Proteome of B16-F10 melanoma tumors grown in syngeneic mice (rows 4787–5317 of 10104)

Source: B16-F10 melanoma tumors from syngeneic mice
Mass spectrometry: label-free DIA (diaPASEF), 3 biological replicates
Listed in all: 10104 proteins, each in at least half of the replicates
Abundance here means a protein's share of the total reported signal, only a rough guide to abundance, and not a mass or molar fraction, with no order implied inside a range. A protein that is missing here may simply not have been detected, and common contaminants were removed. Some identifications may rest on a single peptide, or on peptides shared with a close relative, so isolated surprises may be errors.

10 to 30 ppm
L-aminoadipate-semialdehyde dehydrogenase-phosphopantetheinyl transferase (Aasdhppt)
ATP-binding cassette sub-family C member 10 (Abcc10)
Alpha/beta hydrolase domain-containing protein 17B (Abhd17b)
Abl interactor 2 (Abi2)
BRISC complex subunit Abraxas 2 (Abraxas2)
Activin receptor type-1 (Acvr1)
Aminoacylase-1 (Acy1)
Adenylate cyclase type 9 (Adcy9)
Adhesion G protein-coupled receptor E1 (Adgre1)
Adipose-secreted signaling protein (Adissp)
Afamin (Afm)
Arf-GAP with GTPase, ANK repeat and PH domain-containing protein 1 (Agap1)
Angiotensinogen (Agt)
S-adenosylhomocysteine hydrolase-like protein 1 (Ahcyl1)
Allograft inflammatory factor 1 (Aif1)
Androgen-induced gene 1 protein (Aig1)
Akirin-1 (Akirin1)
CD166 antigen (Alcam)
Aldehyde dehydrogenase, cytosolic 1 (Aldh1a7)
UDP-N-acetylglucosamine transferase subunit ALG13 (Alg13)
Probable RNA/DNA demethylase ALKBH6 (Alkbh6)
Alsin (Als2)
Ankyrin repeat and IBR domain-containing protein 1 (Ankib1)
Ankyrin repeat and MYND domain-containing protein 2 (Ankmy2)
Ankyrin repeat domain-containing protein 40 (Ankrd40)
Serine/threonine-protein phosphatase 6 regulatory ankyrin repeat subunit C (Ankrd52)
Anoctamin-3 (Ano3)
Anoctamin-8 (Ano8)
DCC-interacting protein 13-alpha (Appl1)
Arfaptin-2 (Arfip2)
Rho GTPase-activating protein 10 (Arhgap10)
Rho GTPase-activating protein 18 (Arhgap18)
Rho GTPase-activating protein 5 (Arhgap5)
Rho guanine nucleotide exchange factor 6 (Arhgef6)
ADP-ribosylation factor-like protein 10 (Arl10)
ADP-ribosylation factor-like protein 5A (Arl5a)
ADP-ribosylation factor-like protein 6 (Arl6)
Activating signal cointegrator 1 complex subunit 1 (Ascc1)
Activating signal cointegrator 1 complex subunit 2 (Ascc2)
Autophagy-related protein 101 (Atg101)
Atrophin-1 (Atn1)
V-type proton ATPase subunit E 2 (Atp6v1e2)
Ataxin-2 (Atxn2)
Ataxin-3 (Atxn3)
Ataxin-7-like protein 3B (Atxn7l3b)
Beta-1,4-galactosyltransferase 3 (B4galt3)
BAR/IMD domain-containing adapter protein 2 (Baiap2)
B-cell CLL/lymphoma 7 protein family member A (Bcl7a)
B-cell CLL/lymphoma 7 protein family member C (Bcl7c)
BH3-interacting domain death agonist (Bid)
Biogenesis of lysosome-related organelles complex 1 subunit 5 (Bloc1s5)
Bridge-like lipid transfer protein family member 2 (Bltp2)
Polycomb complex protein BMI-1 (Bmi1)
BMP-2-inducible protein kinase (Bmp2k)
BCL2/adenovirus E1B 19 kDa protein-interacting protein 2 (Bnip2)
Biorientation of chromosomes in cell division protein 1-like 1 (Bod1l)
BLOC-1-related complex subunit 6 (Borcs6)
Bromodomain-containing protein 7 (Brd7)
Nuclear nucleic acid-binding protein C1D (C1d)
Complement C1q subcomponent subunit B (C1qb)
C4b-binding protein (C4bpa)
Complement C5 (C5)
Complement component C8 alpha chain (C8a)
Voltage-dependent L-type calcium channel subunit alpha-1S (Cacna1s)
CDK2-associated and cullin domain-containing protein 1 (Cacul1)
Calcium-regulated heat stable protein 1 (Carhsp1)
N-acetylneuraminate (7)9-O-acetyltransferase (Casd1)
Peripheral plasma membrane protein CASK (Cask)
E3 ubiquitin-protein ligase Hakai (Cbll1)
Coiled-coil and C2 domain-containing protein 1A (Cc2d1a)
Coiled-coil domain-containing protein 25 (Ccdc25)
Coiled-coil domain-containing protein 77 (Ccdc77)
Cyclin-A2 (Ccna2)
G2/mitotic-specific cyclin-B1 (Ccnb1)
Cyclin-H (Ccnh)
Cyclin-T1 (Ccnt1)
Copper chaperone for superoxide dismutase (Ccs)
Scavenger receptor cysteine-rich type 1 protein M130 (Cd163)
CD180 antigen (Cd180)
B-cell differentiation antigen CD72 (Cd72)
Borealin (Cdca8)
Cyclin-dependent kinase 17 (Cdk17)
Cyclin-dependent kinase inhibitor 1B (Cdkn1b)
Protein CDV3 (Cdv3)
Cadherin EGF LAG seven-pass G-type receptor 3 (Celsr3)
Cell surface hyaluronidase (Cemip2)
Centromere protein V (Cenpv)
Centrosomal protein of 55 kDa (Cep55)
Ceramide synthase 1 (Cers1)
Inhibitor of nuclear factor kappa-B kinase subunit alpha (Chuk)
Cytosolic iron-sulfur assembly component 2B (Ciao2b)
Cyclin-dependent kinases regulatory subunit 2 (Cks2)
H(+)/Cl(-) exchange transporter 4 (Clcn4)
Claudin-13 (Cldn13)
C-type lectin domain family 1 member B (Clec1b)
Chloride intracellular channel protein 5 (Clic5)
CAP-Gly domain-containing linker protein 1 (Clip1)
Dual specificity protein kinase CLK3 (Clk3)
CKLF-like MARVEL transmembrane domain-containing protein 4 (Cmtm4)
Metal transporter CNNM4 (Cnnm4)
CCR4-NOT transcription complex subunit 2 (Cnot2)
CCR4-NOT transcription complex subunit 3 (Cnot3)
2',3'-cyclic-nucleotide 3'-phosphodiesterase (Cnp)
Conserved oligomeric Golgi complex subunit 2 (Cog2)
Conserved oligomeric Golgi complex subunit 3 (Cog3)
Conserved oligomeric Golgi complex subunit 4 (Cog4)
Collagen alpha-1(XI) chain (Col11a1)
Collagen alpha-1(V) chain (Col5a1)
Coatomer subunit zeta-2 (Copz2)
Carbamoyl-phosphate synthase [ammonia], mitochondrial (Cps1)
Protein disulfide isomerase Creld2 (Creld2)
Cysteine-rich protein 2 (Crip2)
Chondroitin sulfate proteoglycan 4 (Cspg4)
RNA polymerase II subunit A C-terminal domain phosphatase (Ctdp1)
Carboxy-terminal domain RNA polymerase II polypeptide A small phosphatase 1 (Ctdsp1)
CTD small phosphatase-like protein (Ctdspl)
CTD small phosphatase-like protein 2 (Ctdspl2)
Cystathionine gamma-lyase (Cth)
Transmembrane reductase CYB561D2 (Cyb561d2)
Cytochrome P450 4V2 (Cyp4v2)
CYFIP-related Rac1 interactor A (Cyria)
Lariat debranching enzyme (Dbr1)
DET1- and DDB1-associated protein 1 (Dda1)
ATP-dependent DNA helicase DDX11 (Ddx11)
DENN domain-containing protein 4C (Dennd4c)
DEP domain-containing mTOR-interacting protein (Deptor)
Microprocessor complex subunit DGCR8 (Dgcr8)
D-glutamate cyclase, mitochondrial (Dglucy)
Dehydrodolichyl diphosphate synthase complex subunit Dhdds (Dhdds)
Death-inducer obliterator 1 (Dido1)
Distal membrane-arm assembly complex protein 1 (Dmac1)
DmX-like protein 1 (Dmxl1)
DnaJ homolog subfamily C member 24 (Dnajc24)
Dynein axonemal light chain 4 (Dnal4)
Dedicator of cytokinesis protein 11 (Dock11)
2-(3-amino-3-carboxypropyl)histidine synthase subunit 1 (Dph1)
Dipeptidyl peptidase 9 (Dpp9)
Dr1-associated corepressor (Drap1)
Ribonuclease 3 (Drosha)
Dual specificity protein phosphatase 22 (Dusp22)
Segment polarity protein dishevelled homolog DVL-2 (Dvl2)
Dymeclin (Dym)
Dual specificity tyrosine-phosphorylation-regulated kinase 1A (Dyrk1a)
Enoyl-CoA hydratase domain-containing protein 3, mitochondrial (Echdc3)
Endothelial differentiation-related factor 1 (Edf1)
EEF1A lysine methyltransferase 1 (Eef1akmt1)
Eukaryotic initiation factor 4A-II (Eif4a2)
EARP and GARP complex-interacting protein 1 (Eipr1)
Elastin (Eln)
Elongator complex protein 5 (Elp5)
Echinoderm microtubule-associated protein-like 4 (Eml4)
Enolase-phosphatase E1 (Enoph1)
Ectonucleoside triphosphate diphosphohydrolase 5 (Entpd5)
E1A-binding protein p400 (Ep400)
Eosinophil peroxidase (Epx)
DNA repair endonuclease XPF (Ercc4)
3'-5' exoribonuclease 1 (Eri1)
Ena/VASP-like protein (Evl)
Exocyst complex component 8 (Exoc8)
Histone-lysine N-methyltransferase EZH2 (Ezh2)
Coagulation factor V (F5)
Fatty-acid amide hydrolase 1 (Faah)
Fatty acid-binding protein, brain (Fabp7)
Protein FAM210B, mitochondrial (Fam210b)
Leucine repeat adapter protein 25 (Fam89b)
FERM, ARHGEF and pleckstrin domain-containing protein 1 (Farp1)
F-box only protein 30 (Fbxo30)
F-box only protein 42 (Fbxo42)
L-fucose kinase (Fcsk)
FGFR1 oncogene partner 2 homolog (Fgfr1op2)
Acidic fibroblast growth factor intracellular-binding protein (Fibp)
Peptidyl-prolyl cis-trans isomerase FKBP14 (Fkbp14)
Folliculin (Flcn)
Folylpolyglutamate synthase, mitochondrial (Fpgs)
FERM domain-containing protein 4A (Frmd4a)
Protein furry homolog (Fry)
GDP-fucose protein O-fucosyltransferase 4 (Fut11)
FYVE and coiled-coil domain-containing protein 1 (Fyco1)
Frizzled-2 (Fzd2)
Polypeptide N-acetylgalactosaminyltransferase 12 (Galnt12)
Polypeptide N-acetylgalactosaminyltransferase 4 (Galnt4)
Guanidinoacetate N-methyltransferase (Gamt)
GRIP and coiled-coil domain-containing protein 2 (Gcc2)
Guided entry of tail-anchored proteins factor 1 (Get1)
Golgi to ER traffic protein 4 homolog (Get4)
GH3 domain-containing protein (Ghdc)
Glucose-induced degradation protein 8 homolog (Gid8)
Golgin subfamily A member 1 (Golga1)
Platelet glycoprotein IX (Gp9)
G-protein coupled receptor 143 (Gpr143)
Integral membrane protein GPR180 (Gpr180)
Beta-adrenergic receptor kinase 1 (Grk2)
Progranulin (Grn)
GrpE protein homolog 2, mitochondrial (Grpel2)
General transcription factor IIE subunit 2 (Gtf2e2)
General transcription factor IIH subunit 2 (Gtf2h2)
PTB domain-containing engulfment adapter protein 1 (Gulp1)
H-2 class II histocompatibility antigen, A-D alpha chain (H2-Aa)
H-2 class I histocompatibility antigen, Q10 alpha chain (H2-Q10)
Hydroxyacylglutathione hydrolase, mitochondrial (Hagh)
HAUS augmin-like complex subunit 3 (Haus3)
HAUS augmin-like complex subunit 4 (Haus4)
HEAT repeat-containing protein 6 (Heatr6)
Methyltransferase HEMK2 (Hemk2)
E3 ubiquitin-protein ligase HERC2 (Herc2)
HIRA-interacting protein 3 (Hirip3)
Porphobilinogen deaminase (Hmbs)
Hyaluronan mediated motility receptor (Hmmr)
Protein Hook homolog 3 (Hook3)
Hematopoietic prostaglandin D synthase (Hpgds)
Iron-sulfur cluster co-chaperone protein HscB (Hscb)
Heat shock 70 kDa protein 12B (Hspa12b)
Intraflagellar transport protein 22 homolog (Ift22)
Intraflagellar transport protein 43 homolog (Ift43)
Inhibitor of carbonic anhydrase (Inhca)
Inositol polyphosphate-5-phosphatase A (Inpp5a)
IQ motif and SEC7 domain-containing protein 2 (Iqsec2)
Integrin alpha-2 (Itga2)
Integral membrane protein 2C (Itm2c)
Influenza virus NS1A-binding protein homolog (Ivns1abp)
Immunoglobulin J chain (Jchain)
Histone acetyltransferase KAT8 (Kat8)
Kinesin-like protein KIF15 (Kif15)
Kinesin light chain 2 (Klc2)
Kelch domain-containing protein 4 (Klhdc4)
Kelch-like protein 22 (Klhl22)
Kelch-like protein 42 (Klhl42)
KxDL motif-containing protein 1 (Kxd1)
EKC/KEOPS complex subunit Lage3 (Lage3)
Lysosomal-associated transmembrane protein 4A (Laptm4a)
Galectin-7 (Lgals7)
Lethal(2) giant larvae protein homolog 1 (Llgl1)
Lysophosphatidic acid receptor 5 (Lpar5)
Leucine-rich repeat and WD repeat-containing protein 1 (LRWD1)
Protein LTV1 homolog (Ltv1)
Lysosomal enzyme trafficking factor (Lyset)
Lysosomal-trafficking regulator (Lyst)
Leucine zipper transcription factor-like protein 1 (Lztfl1)
Leucine zipper putative tumor suppressor 2 (Lzts2)
Alpha-mannosidase 2C1 (Man2c1)
Protein MANBAL (Manbal)
Dual specificity mitogen-activated protein kinase kinase 3 (Map2k3)
MAP7 domain-containing protein 1 (Map7d1)
Microtubule-associated protein RP/EB family member 2 (Mapre2)
Serine/threonine-protein kinase MARK2 (Mark2)
Methylmalonyl-CoA epimerase, mitochondrial (Mcee)
Mediator of RNA polymerase II transcription subunit 20 (Med20)
Mediator of RNA polymerase II transcription subunit 23 (Med23)
Mediator of RNA polymerase II transcription subunit 30 (Med30)
Menin (Men1)
Methyltransferase-like 26 (Mettl26)
Microfibrillar-associated protein 2 (Mfap2)
Major facilitator superfamily domain-containing protein 3 (Mfsd3)
Major facilitator superfamily domain-containing protein 6 (Mfsd6)
Mitochondrial genome maintenance exonuclease 1 (Mgme1)
E3 ubiquitin-protein ligase MIB1 (Mib1)
Calcium uptake protein 2, mitochondrial (Micu2)
Mitochondrial dynamics protein MID51 (Mief1)
Ubiquitin carboxyl-terminal hydrolase MINDY-2 (Mindy2)
MIT domain-containing protein 1 (Mitd1)
E3 ubiquitin-protein ligase makorin-2 (Mkrn2)
DNA mismatch repair protein Mlh1 (Mlh1)
Melanophilin (Mlph)
Target of rapamycin complex subunit LST8 (Mlst8)
2-acylglycerol O-acyltransferase 2 (Mogat2)
Mortality factor 4-like protein 1 (Morf4l1)
Mortality factor 4-like protein 2 (Morf4l2)
Motile sperm domain-containing protein 1 (Mospd1)
Mannose-6-phosphate isomerase (Mpi)
Large ribosomal subunit protein mL51 (Mrpl51)
Small ribosomal subunit protein uS12m (Mrps12)
Mitochondrial peptide methionine sulfoxide reductase (Msra)
Methionine-R-sulfoxide reductase B2, mitochondrial (Msrb2)
Mitochondrial transcription rescue factor 1 (Mtres1)
Myosin-4 (Myh4)
Unconventional myosin-XIX (Myo19)
N-acylethanolamine-hydrolyzing acid amidase (Naaa)
NGFI-A-binding protein 2 (Nab2)
N-acetyl-D-glucosamine kinase (Nagk)
Arylamine N-acetyltransferase 2 (Nat2)
Protein NATD1 (Natd1)
Next to BRCA1 gene 1 protein (Nbr1)
NEDD4 family-interacting protein 1 (Ndfip1)
Protein NEDD1 (Nedd1)
Negative elongation factor A (Nelfa)
Nucleolus and neural progenitor protein (Nepro)
Nuclear transcription factor Y subunit gamma (Nfyc)
Na(+)/H(+) exchange regulatory cofactor NHE-RF2 (Nherf2)
Magnesium transporter NIPA2 (Nipa2)
NF-kappa-B-activating protein (Nkap)
NF-kappa-B-repressing factor (Nkrf)
Nucleoside diphosphate kinase 6 (Nme6)
Nicotinamide/nicotinic acid mononucleotide adenylyltransferase 1 (Nmnat1)
Nucleolar protein 9 (Nop9)
Atrial natriuretic peptide receptor 1 (Npr1)
Ribosyldihydronicotinamide dehydrogenase [quinone] (Nqo2)
Death domain-containing membrane protein NRADD (Nradd)
Histone-lysine N-methyltransferase NSD2 (Nsd2)
5-cytosine rRNA methyltransferase NSUN4 (Nsun4)
Cancer-related nucleoside-triphosphatase homolog (Ntpcr)
NEDD8 ultimate buster 1 (Nub1)
Uridine diphosphate glucose pyrophosphatase NUDT14 (Nudt14)
Nucleoporin NUP42 (Nup42)
Oxysterol-binding protein-related protein 1 (Osbpl1a)
Osteoclast-stimulating factor 1 (Ostf1)
Esterase OVCA2 (Ovca2)
Oxidation resistance protein 1 (Oxr1)
Ig kappa chain V-V region HP 124E1 (P01647)
Ig kappa chain V-IV region S107B (P01680)
Protein kinase C and casein kinase II substrate protein 3 (Pacsin3)
Paralemmin-1 (Palm)
Protein PALS1 (Pals1)
Partitioning defective 3 homolog (Pard3)
Protein mono-ADP-ribosyltransferase PARP9 (Parp9)
Paired box protein Pax-3 (Pax3)
Protocadherin 18 (Pcdh18)
Pericentrin (Pcnt)
Retinal rod rhodopsin-sensitive cGMP 3',5'-cyclic phosphodiesterase subunit delta (Pde6d)
Peptide deformylase, mitochondrial (Pdf)
Platelet-derived growth factor receptor beta (Pdgfrb)
p53 and DNA damage-regulated protein 1 (Pdrg1)
E3 ubiquitin-protein ligase PDZRN3 (Pdzrn3)
Peroxisomal membrane protein 11A (Pex11a)
Peroxisome assembly protein 12 (Pex12)
Geranylgeranyl transferase type-1 subunit beta (Pggt1b)
Phosphoacetylglucosamine mutase (Pgm3)
Phosphatidylinositol 4-kinase beta (Pi4kb)
GPI alpha-1,4-mannosyltransferase I, stabilizing subunit (Pigx)
Phosphatidylinositol 3-kinase regulatory subunit alpha (Pik3r1)
Phosphatidylinositol 5-phosphate 4-kinase type-2 alpha (Pip4k2a)
Cytoplasmic phosphatidylinositol transfer protein 1 (Pitpnc1)
Plakophilin-4 (Pkp4)
Secretory phospholipase A2 receptor (Pla2r1)
Pleckstrin (Plek)
Perilipin-1 (Plin1)
Perilipin-4 (Plin4)
Phosphomevalonate kinase (Pmvk)
DNA polymerase delta subunit 3 (Pold3)
DNA polymerase epsilon catalytic subunit A (Pole)
DNA-directed RNA polymerases I and III subunit RPAC2 (Polr1d)
DNA-directed RNA polymerase I subunit RPA49 (Polr1e)
DNA-directed RNA polymerase III subunit RPC6 (Polr3f)
Protein O-linked-mannose beta-1,4-N-acetylglucosaminyltransferase 2 (Pomgnt2)
Ribonuclease P protein subunit p20 (Pop7)
Protein phosphatase 1L (Ppm1l)
Serine/threonine-protein phosphatase 2A 55 kDa regulatory subunit B delta isoform (Ppp2r2d)
DNA primase large subunit (Prim2)
5'-AMP-activated protein kinase catalytic subunit alpha-2 (Prkaa2)
cAMP-dependent protein kinase type II-alpha regulatory subunit (Prkar2a)
Protein kinase C delta type (Prkcd)
Protein kinase C iota type (Prkci)
Vitamin K-dependent protein Z (Proz)
Protein PRRC2B (Prrc2b)
Paired mesoderm homeobox protein 2 (Prrx2)
Proteasome subunit beta type-10 (Psmb10)
Proteasome subunit beta type-9 (Psmb9)
Prostacyclin synthase (Ptgis)
Protein tyrosine phosphatase type IVA 1 (Ptp4a1)
Tyrosine-protein phosphatase non-receptor type 14 (Ptpn14)
Receptor-type tyrosine-protein phosphatase mu (Ptprm)
6-pyruvoyl tetrahydrobiopterin synthase (Pts)
tRNA pseudouridine synthase-like 1 (Pusl1)
Peroxidasin homolog (Pxdn)
Protein C3orf33 homolog (Q8BN57)
Dihydropteridine reductase (Qdpr)
Queuine tRNA-ribosyltransferase catalytic subunit 1 (Qtrt1)
Ras-related protein Rab-30 (Rab30)
Geranylgeranyl transferase type-2 subunit beta (Rabggtb)
RalA-binding protein 1 (Ralbp1)
Rap guanine nucleotide exchange factor 4 (Rapgef4)
RNA-binding protein 38 (Rbm38)
RNA-binding protein 45 (Rbm45)
CAAX prenyl protease 2 (Rce1)
Reticulophagy regulator 1 (Retreg1)
Regulator of G-protein signaling 12 (Rgs12)
Rho-related GTP-binding protein RhoD (Rhod)
Antiviral innate immune response receptor RIG-I (Rigi)
RILP-like protein 1 (Rilpl1)
E3 ubiquitin-protein ligase RMND5A (Rmnd5a)
Ribonuclease H2 subunit A (Rnaseh2a)
Ribonuclease kappa (Rnasek)
E3 ubiquitin-protein ligase RNF185 (Rnf185)
E3 ubiquitin-protein ligase RNF26 (Rnf26)
RING-box protein 2 (Rnf7)
Protein XRP2 (Rp2)
RNA polymerase II-associated protein 1 (Rpap1)
Regulation of nuclear pre-mRNA domain-containing protein 1A (Rprd1a)
Ribosomal RNA processing protein 36 homolog (Rrp36)
RING finger and SPRY domain-containing protein 1 (Rspry1)
Serine/Arginine-related protein 53 (Rsrc1)
RWD domain-containing protein 4 (Rwdd4)
Protein S100-A1 (S100a1)
Protein SAAL1 (Saal1)
Histone deacetylase complex subunit SAP130 (Sap130)
Splicing factor, arginine/serine-rich 19 (Scaf1)
Secretory carrier-associated membrane protein 5 (Scamp5)
Serine dehydratase-like (Sdsl)
Sentrin-specific protease 1 (Senp1)
Leukocyte elastase inhibitor A (Serpinb1a)
Histone-lysine N-methyltransferase SETD1A (Setd1a)
Swi5-dependent recombination DNA repair protein 1 homolog (Sfr1)
Splicing factor, suppressor of white-apricot homolog (Sfswap)
Delta-sarcoglycan (Sgcd)
SH3 domain-containing kinase-binding protein 1 (Sh3kbp1)
Single Ig IL-1-related receptor (Sigirr)
Signal-induced proliferation-associated protein 1 (Sipa1)
Signal-induced proliferation-associated 1-like protein 2 (Sipa1l2)
Monocarboxylate transporter 10 (Slc16a10)
Monocarboxylate transporter 13 (Slc16a13)
Solute carrier family 25 member 16 (Slc25a16)
Sodium-independent sulfate anion transporter (Slc26a11)
Equilibrative nucleoside transporter 3 (Slc29a3)
Solute carrier family 41 member 3 (Slc41a3)
Membrane-associated transporter protein (Slc45a2)
Sodium-dependent serotonin transporter (Slc6a4)
Sodium- and chloride-dependent creatine transporter 1 (Slc6a8)
Schlafen family member 9 (Slfn9)
Pre-mRNA-splicing factor SLU7 (Slu7)
Ribosome biogenesis protein SLX9 homolog (Slx9)
Structural maintenance of chromosomes protein 5 (Smc5)
Structural maintenance of chromosomes protein 6 (Smc6)
Nonsense-mediated mRNA decay factor SMG8 (Smg8)
Survival of motor neuron-related-splicing factor 30 (Smndc1)
Spermine synthase (Sms)
Protein-lysine N-trimethyltransferase SMYD5 (Smyd5)
Suppressor of cytokine signaling 7 (Socs7)
Son of sevenless homolog 1 (Sos1)
Transcription factor Sp1 (Sp1)
Nuclear autoantigen Sp-100 (Sp100)
Spermatogenesis-associated protein 9 (Spata9)
Sulfide:quinone oxidoreductase, mitochondrial (Sqor)
Signal recognition particle 19 kDa protein (Srp19)
Syntaxin-16 (Stx16)
Syntaxin-binding protein 5 (Stxbp5)
Synapse-associated protein 1 (Syap1)
Nesprin-1 (Syne1)
Synaptotagmin-like protein 5 (Sytl5)
TGF-beta-activated kinase 1 and MAP3K7-binding protein 1 (Tab1)
Transcriptional adapter 3 (Tada3)
Transcription initiation factor TFIID subunit 12 (Taf12)
Transcription initiation factor TFIID subunit 5 (Taf5)
Serine/threonine-protein kinase TAO3 (Taok3)
TBC1 domain family member 22A (Tbc1d22a)
TBC1 domain family member 5 (Tbc1d5)
Tubulin-specific chaperone C (Tbcc)
Serine/threonine-protein kinase TBK1 (Tbk1)
Transcription elongation factor A N-terminal and central domain-containing protein (Tceanc)
Treacle protein (Tcof1)
Transcription factor E3 (Tfe3)
Tissue factor pathway inhibitor (Tfpi)
Thrombospondin type-1 domain-containing protein 1 (Thsd1)
Protein timeless homolog (Timeless)
TLC domain-containing protein 3A (Tlcd3a)
Toll-like receptor 3 (Tlr3)
Transmembrane protein 138 (Tmem138)
Transmembrane protein 143 (Tmem143)
Transmembrane protein 242 (Tmem242)
Transmembrane protein 50B (Tmem50b)
Transmembrane protein 59 (Tmem59)
Lysoplasmalogenase TMEM86A (Tmem86a)
Trimethyllysine dioxygenase, mitochondrial (Tmlhe)
Tensin-2 (Tns2)
Target of EGR1 protein 1 (Toe1)
TOM1-like protein 2 (Tom1l2)
DNA topoisomerase 3-beta-1 (Top3b)
Tumor protein D53 (Tpd52l1)
Targeting protein for Xklp2 (Tpx2)
Trafficking protein particle complex subunit 11 (Trappc11)
Trafficking protein particle complex subunit 13 (Trappc13)
Trafficking protein particle complex subunit 2 (Trappc2)
Trafficking protein particle complex subunit 9 (Trappc9)
Tripartite motif-containing protein 59 (Trim59)
tRNA (guanine(37)-N(1))-methyltransferase (Trmt5)
tRNA (adenine(58)-N(1))-methyltransferase non-catalytic subunit TRM6 (Trmt6)
Tumor protein p53-inducible protein 11 (Trp53i11)
TSC22 domain family protein 4 (Tsc22d4)
tRNA-splicing endonuclease subunit Sen34 (Tsen34)
Tetraspanin-4 (Tspan4)
U5 small nuclear ribonucleoprotein TSSC4 (Tssc4)
Tetratricopeptide repeat protein 28 (Ttc28)
Tetratricopeptide repeat protein 39B (Ttc39b)
Tubulin beta-2B chain (Tubb2b)
Terminal uridylyltransferase 7 (Tut7)
Ubiquitin-associated and SH3 domain-containing protein B (Ubash3b)
Ubiquitin-conjugating enzyme E2 C (Ube2c)
Ubiquitin-conjugating enzyme E2 D1 (Ube2d1)
Ubiquitin-conjugating enzyme E2 Q2 (Ube2q2)
Regulator of nonsense transcripts 2 (Upf2)
Ubiquinol-cytochrome c reductase complex assembly factor 5 (Uqcc5)
Uroporphyrinogen-III synthase (Uros)
Upstream stimulatory factor 1 (Usf1)
Ubiquitin carboxyl-terminal hydrolase 15 (Usp15)
Ubiquitin carboxyl-terminal hydrolase 16 (Usp16)
USP6 N-terminal-like protein (Usp6nl)
Ubiquitin carboxyl-terminal hydrolase 8 (Usp8)
rRNA-processing protein UTP23 homolog (Utp23)
Vezatin (Vezt)
Vacuolar protein sorting-associated protein 37B (Vps37b)
Syndetin (Vps50)
Vacuolar protein sorting-associated protein 53 homolog (Vps53)
Serine/threonine-protein kinase VRK3 (Vrk3)
V-set and immunoglobulin domain-containing protein 10 (Vsig10)
WW domain-containing adapter protein with coiled-coil (Wac)
Actin nucleation-promoting factor WASL (Wasl)
WW domain-binding protein 4 (Wbp4)
WD repeat-containing protein 55 (Wdr55)
WD repeat domain-containing protein 83 (Wdr83)
PAT complex subunit Asterix (Wdr83os)
WD repeat-containing protein 89 (Wdr89)
Carbohydrate deacetylase (Ydjc)
YEATS domain-containing protein 4 (Yeats4)
Protein yippee-like 5 (Ypel5)
YTH domain-containing family protein 1 (Ythdf1)
YTH domain-containing family protein 2 (Ythdf2)
Zinc finger CCHC domain-containing protein 10 (Zcchc10)
Palmitoyltransferase ZDHHC20 (Zdhhc20)
Zinc finger FYVE domain-containing protein 1 (Zfyve1)
Protrudin (Zfyve27)
Zinc finger matrin-type protein 2 (Zmat2)
Zinc finger MYM-type protein 4 (Zmym4)
Zinc finger protein 318 (Znf318)
Zinc finger protein 330 (Znf330)
Zinc finger protein 346 (Znf346)
Zinc finger protein 507 (Znf507)
Zinc finger protein 512 (Znf512)
E3 ubiquitin-protein ligase ZNF598 (Znf598)
Cytoplasmic 60S subunit biogenesis factor ZNF622 (Znf622)
Zinc finger protein 865 (Znf865)
Zinc finger HIT domain-containing protein 3 (Znhit3)
Protein ZNRD2 (Znrd2)
Protein zyg-11 homolog B (Zyg11b)